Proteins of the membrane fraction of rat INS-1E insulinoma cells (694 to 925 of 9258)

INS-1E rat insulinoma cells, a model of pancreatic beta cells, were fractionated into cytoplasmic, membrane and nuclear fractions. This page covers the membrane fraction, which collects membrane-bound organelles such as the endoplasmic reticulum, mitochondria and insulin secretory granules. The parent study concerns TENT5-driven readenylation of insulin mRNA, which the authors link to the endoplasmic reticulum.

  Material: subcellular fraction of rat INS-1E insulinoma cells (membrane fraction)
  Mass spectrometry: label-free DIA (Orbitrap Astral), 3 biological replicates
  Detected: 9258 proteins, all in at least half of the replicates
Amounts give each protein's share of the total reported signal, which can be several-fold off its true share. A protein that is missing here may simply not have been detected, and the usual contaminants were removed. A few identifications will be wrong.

| rank | gene | accession | share (%) |
| --- | --- | --- | --- |
| 694 | Grpel1 | P97576 | 0.025 |
| 695 | Slc25a22 | A0A0G2K5L2 | 0.025 |
| 696 | Ndufs4 | Q5XIF3 | 0.025 |
| 697 | Cnpy2 | A0JN30 | 0.025 |
| 698 | Vwa8 | A0A0G2K3W1 | 0.025 |
| 699 | Jagn1 | Q4KM64 | 0.025 |
| 700 | Atp5mc1 | Q06645 | 0.025 |
| 701 | Get3 | G3V9T7 | 0.025 |
| 702 | Clip2 | G3V949 | 0.024 |
| 703 | Soat1 | G3V6J2 | 0.024 |
| 704 | Ints1 | F1M8D7 | 0.024 |
| 705 | Tmx2 | Q5XIK2 | 0.024 |
| 706 | Lpcat4 | A0ABK0LAL7 | 0.024 |
| 707 | Bpnt2 | D4AD37 | 0.024 |
| 708 | Elp1 | F1LP76 | 0.024 |
| 709 | Pds5a | A4L9P7 | 0.024 |
| 710 | Msmo1 | O35532 | 0.024 |
| 711 | Ndufv1 | Q5XIH3 | 0.024 |
| 712 | Auh | F1LU71 | 0.024 |
| 713 | Msi2 | A0A8I6AAP6 | 0.024 |
| 714 | Nsdhl | Q5PPL3 | 0.024 |
| 715 | Armcx3 | Q5XID7 | 0.024 |
| 716 | Eif3m | D3ZAZ0 | 0.024 |
| 717 | Set | Q63945 | 0.024 |
| 718 | Opa1 | Q2TA68 | 0.024 |
| 719 | Fbl | P22509 | 0.024 |
| 720 | Asah1 | Q6P7S1 | 0.024 |
| 721 | Snrpb | P17136 | 0.024 |
| 722 | Dclk1 | A0A8I5ZWQ8 | 0.024 |
| 723 | Ndufs2 | Q641Y2 | 0.024 |
| 724 | Pnma8b | D3ZQN3 | 0.024 |
| 725 | Rab3b | Q63941 | 0.024 |
| 726 | Fuca1 | P17164 | 0.024 |
| 727 | Sf3b6 | A0A8I6AFT8 | 0.024 |
| 728 | Tmem167a | A0ABK0LK67 | 0.024 |
| 729 | Ruvbl1 | P60123 | 0.024 |
| 730 | Prkar2b | P12369 | 0.024 |
| 731 | Srsf7 | A0A8I6AFZ5 | 0.024 |
| 732 | Agpat4 | Q924S1 | 0.024 |
| 733 | Abcd3 | P16970 | 0.024 |
| 734 | Sqle | P52020 | 0.024 |
| 735 | Ddx3y | A0A0G2K9N3 | 0.023 |
| 736 | Acadl | P15650 | 0.023 |
| 737 | Hsp90aa1 | P82995 | 0.023 |
| 738 | Lamp1 | P14562 | 0.023 |
| 739 | Zmpste24 | D4A5K6 | 0.023 |
| 740 | RT1-CE16 | A0ABK0L6U0 | 0.023 |
| 741 | Lmf2 | A1L1J9 | 0.023 |
| 742 | Prdx3 | A0A8I5ZMG4 | 0.023 |
| 743 | Tmem11 | B0BN86 | 0.023 |
| 744 | Esyt1 | A0A0G2JXJ7 | 0.023 |
| 745 | Nfs1 | Q3MHT2 | 0.023 |
| 746 | Cox6b1 | D3ZSB0 | 0.023 |
| 747 | Sfxn3 | A0A8I5ZKG3 | 0.023 |
| 748 | Drg1 | Q5I0F0 | 0.023 |
| 749 | Mmut | D3ZKG1 | 0.023 |
| 750 | Ndufb5 | D4A565 | 0.023 |
| 751 | Sorcs2 | D3ZW09 | 0.023 |
| 752 | Eif4g2 | A0ABZ3NNC4 | 0.023 |
| 753 | Gatm | A0A140TA89 | 0.023 |
| 754 | Samm50 | Q6AXV4 | 0.023 |
| 755 | Arsb | P50430 | 0.022 |
| 756 | Scg3 | A0ABK0LE41 | 0.022 |
| 757 | Eif3i | B0BNA7 | 0.022 |
| 758 | Mthfd1l | B2GUZ3 | 0.022 |
| 759 | Abcf1 | A0A8L2PZQ3 | 0.022 |
| 760 | Cfl1 | P45592 | 0.022 |
| 761 | Cpd | Q9JHW1 | 0.022 |
| 762 | Alg10b | O88788 | 0.022 |
| 763 | Thoc2 | A0A0G2K8V3 | 0.022 |
| 764 | Gns | Q32KJ5 | 0.022 |
| 765 | Ndufa11 | Q80W89 | 0.022 |
| 766 | Poldip3 | A0A0G2JXM5 | 0.022 |
| 767 | Smc3 | F1LQB2 | 0.022 |
| 768 | Chd4 | E9PU01 | 0.022 |
| 769 | Atad1 | Q505J9 | 0.022 |
| 770 | Afg3l2 | F1LN92 | 0.022 |
| 771 | Stx5 | Q08851 | 0.022 |
| 772 | Atp6ap1 | A0A8I6ADV4 | 0.022 |
| 773 | Man2b1 | F7FG85 | 0.022 |
| 774 | Psmc5 | P62198 | 0.022 |
| 775 | Hid1 | D4A0C3 | 0.022 |
| 776 | Nlgn2 | Q62888 | 0.022 |
| 777 | Colgalt1 | A6K9X0 | 0.022 |
| 778 | Slc7a2 | B5D5N9 | 0.022 |
| 779 | Pigo | A0A8I6ABT3 | 0.022 |
| 780 | Kdm3b | A0A8I5ZXX2 | 0.022 |
| 781 | Lyar | A0A8L2UI20 | 0.022 |
| 782 | Ralb | P36860 | 0.022 |
| 783 | Btf3 | F7EZE5 | 0.022 |
| 784 | Ilvbl | A0ABK0L828 | 0.022 |
| 785 | Gatd3a | A0ABK0LIS6 | 0.022 |
| 786 | Mrps2 | A0ABK0L579 | 0.021 |
| 787 | Dnaja1 | P63036 | 0.021 |
| 788 | Eif5a | Q3T1J1 | 0.021 |
| 789 | Zc3h15 | Q6U6G5 | 0.021 |
| 790 | Ogdhl | D3ZQD3 | 0.021 |
| 791 | Acad9 | B1WC61 | 0.021 |
| 792 | Fahd1 | Q6AYQ8 | 0.021 |
| 793 | Rpl36l5 | F1M706 | 0.021 |
| 794 | Cyp20a1 | F1LSK6 | 0.021 |
| 795 | Ran | P62828 | 0.021 |
| 796 | Fubp3 | A0A8I6ACQ5 | 0.021 |
| 797 | Pgap1 | Q765A7 | 0.021 |
| 798 | Xxylt1 | D4ADL7 | 0.021 |
| 799 | Sorl1 | P0DSP1 | 0.021 |
| 800 | Mdc1 | A0A8I6AKS9 | 0.021 |
| 801 | Actr1a | A0A8I6A4H6 | 0.021 |
| 802 | Purb | Q68A21 | 0.021 |
| 803 | Srp14 | A0A8I5Y6U5 | 0.021 |
| 804 | Tbrg4 | Q5M9G9 | 0.021 |
| 805 | Slc35b1 | A0A0H2UHC9 | 0.021 |
| 806 | Apex1 | P43138 | 0.021 |
| 807 | Emc2 | B0BNG0 | 0.021 |
| 808 | Gnas | A0A8I6AN29 | 0.021 |
| 809 | Nfrkb | D4A421 | 0.021 |
| 810 | Eif3k | A0A8I6AIB7 | 0.021 |
| 811 | Psmc1 | P62193 | 0.021 |
| 812 | Atp2b3 | A0ABK0LBT7 | 0.021 |
| 813 | Slc25a24 | F7EXY7 | 0.021 |
| 814 | Derl1 | A0A8I6AIT0 | 0.021 |
| 815 | Cpn1 | Q9EQV8 | 0.021 |
| 816 | Slc37a4 | F7EWB7 | 0.021 |
| 817 | Ktn1 | A0A8I6AJ62 | 0.021 |
| 818 | Capza2 | Q3T1K5 | 0.021 |
| 819 | Yipf3 | Q6TUD4 | 0.021 |
| 820 | Abcf2 | A0A096MIV5 | 0.021 |
| 821 | Sgpl1 | Q8CHN6 | 0.021 |
| 822 | Ndufb4 | F1LPG5 | 0.021 |
| 823 | Coro1c | G3V624 | 0.021 |
| 824 | Cyc1 | D3ZFQ8 | 0.02 |
| 825 | Tubb2a | P85108 | 0.02 |
| 826 | Pitrm1 | A0A0G2K6D5 | 0.02 |
| 827 | Hnrnpul1 | D4A962 | 0.02 |
| 828 | Rab35 | Q5U316 | 0.02 |
| 829 | Agpat1 | A0ABK0L437 | 0.02 |
| 830 | Sphkap | A0ABK0LBM9 | 0.02 |
| 831 | Fam98a | Q5FWT1 | 0.02 |
| 832 | Ext2 | A0A0G2KAH7 | 0.02 |
| 833 | Sf3b3 | E9PT66 | 0.02 |
| 834 | Snrpd1 | A6KNE7 | 0.02 |
| 835 | Nceh1 | B2GV54 | 0.02 |
| 836 | Rhot1 | A0A0G2K777 | 0.02 |
| 837 | Zcchc17 | A0A8I5ZJN0 | 0.02 |
| 838 | Eif4e | P63074 | 0.02 |
| 839 | Atl2 | A0A0G2JZY7 | 0.02 |
| 840 | Sccpdh | Q6AY30 | 0.02 |
| 841 | Pgrmc2 | Q5XIU9 | 0.02 |
| 842 | Zgpat | Q5PPF5 | 0.02 |
| 843 | Cybc1 | Q6AYA6 | 0.02 |
| 844 | Trim25 | D4A9N5 | 0.02 |
| 845 | Mt-atp6 | P05504 | 0.02 |
| 846 | Snrpd2 | F7FB70 | 0.02 |
| 847 | Suox | G3V6R5 | 0.02 |
| 848 | Tmem87a | A0A8I6ACY3 | 0.019 |
| 849 | Anxa10 | A0ABK0L9T9 | 0.019 |
| 850 | Arfgap2 | Q3MID3 | 0.019 |
| 851 | Psmc3 | Q63569 | 0.019 |
| 852 | Yipf4 | Q5M7T4 | 0.019 |
| 853 | Pdx1 | P52947 | 0.019 |
| 854 | Acot8 | Q8VHK0 | 0.019 |
| 855 | Snrpa1 | D3ZZR5 | 0.019 |
| 856 | Srrt | A0A8I6AM26 | 0.019 |
| 857 | Ccdc93 | Q5BJT7 | 0.019 |
| 858 | Ctsf | Q499S6 | 0.019 |
| 859 | Ggh | Q62867 | 0.019 |
| 860 | Dpysl2 | A0A8I6ANE0 | 0.019 |
| 861 | Gnb1 | P54311 | 0.019 |
| 862 | Ubtf | P25977 | 0.019 |
| 863 | Cisd2 | A0ABK0LB68 | 0.019 |
| 864 | Rap1a | P62836 | 0.019 |
| 865 | Htatip2 | A0A0G2QC15 | 0.019 |
| 866 | Nipsnap2 | Q5RK08 | 0.019 |
| 867 | Ei24 | Q4KM77 | 0.019 |
| 868 | Mccc2 | Q5XIT9 | 0.019 |
| 869 | Ndufa2 | D3ZS58 | 0.019 |
| 870 | Ddx3x | D4ADE8 | 0.019 |
| 871 | Hdgfl3 | A0A8I6A3M9 | 0.019 |
| 872 | Rad21 | F7EK71 | 0.019 |
| 873 | Hnrnpr | Q566E4 | 0.019 |
| 874 | Dido1 | A0A8I5ZXE0 | 0.019 |
| 875 | Stt3b | A0ABK0L9F4 | 0.019 |
| 876 | Agpat3 | G3V648 | 0.019 |
| 877 | Smarcd3 | A0A8I5ZQQ2 | 0.019 |
| 878 | Spcs3 | Q568Z4 | 0.019 |
| 879 | Mrpl41 | Q5BJX1 | 0.019 |
| 880 | Mta2 | F7F888 | 0.019 |
| 881 | Nploc4 | Q9ES54 | 0.019 |
| 882 | Asph | A0A8I5ZX44 | 0.019 |
| 883 | Tpm3 | Q63610 | 0.019 |
| 884 | Apool | Q5U1W6 | 0.019 |
| 885 | Ndrg1 | Q6JE36 | 0.019 |
| 886 | Ndufb11 | D4A7L4 | 0.019 |
| 887 | Aldoa | A0A8L2R0P3 | 0.019 |
| 888 | Luc7l3 | A0A8I6AUY1 | 0.019 |
| 889 | Gstk1 | P24473 | 0.019 |
| 890 | Tlcd3b | A0ABK0M6Q7 | 0.018 |
| 891 | Slc25a20 | P97521 | 0.018 |
| 892 | Selenot | Q1H5H1 | 0.018 |
| 893 | Srsf11 | A0A0G2QC38 | 0.018 |
| 894 | Tor1b | A6JU10 | 0.018 |
| 895 | Tnpo1 | A0A8I6AK79 | 0.018 |
| 896 | Zfp512b | A0A8I6AJD9 | 0.018 |
| 897 | Psmd2 | Q4FZT9 | 0.018 |
| 898 | Cox7a2 | P35171 | 0.018 |
| 899 | Ddx23 | G3V9M1 | 0.018 |
| 900 | Mark2 | A0A8I5Y7M0 | 0.018 |
| 901 | Agk | A0ABK0LVR2 | 0.018 |
| 902 | Acads | P15651 | 0.018 |
| 903 | Acaa1a | P21775 | 0.018 |
| 904 | Ptgr3 | D4A264 | 0.018 |
| 905 | Stip1 | O35814 | 0.018 |
| 906 | Upf1 | A0A0U1RS25 | 0.018 |
| 907 | Actl6a | A0ABK0LA29 | 0.018 |
| 908 | Stoml2 | Q4FZT0 | 0.018 |
| 909 | Dync1h1 | M0R9X8 | 0.018 |
| 910 | Ythdf2 | E9PU11 | 0.018 |
| 911 | Ring1 | Q6MGB6 | 0.018 |
| 912 | Gatad2b | Q4V8E1 | 0.018 |
| 913 | Ndufs5 | B5DEL8 | 0.018 |
| 914 | Rplp2 | P02401 | 0.018 |
| 915 | Ptdss1 | Q5PQL5 | 0.018 |
| 916 | Pam16 | A0A8I5ZMD9 | 0.018 |
| 917 | Pde3b | Q63085 | 0.018 |
| 918 | Pabpc4 | A0A8I6ACF6 | 0.018 |
| 919 | Ptpn1 | P20417 | 0.018 |
| 920 | Eif4g3 | A0A8I6A378 | 0.018 |
| 921 | Neu1 | Q99PW3 | 0.018 |
| 922 | Alg11 | D3ZCQ2 | 0.018 |
| 923 | Minpp1 | O35217 | 0.018 |
| 924 | Xrn2 | D4A914 | 0.018 |
| 925 | Abat | P50554 | 0.018 |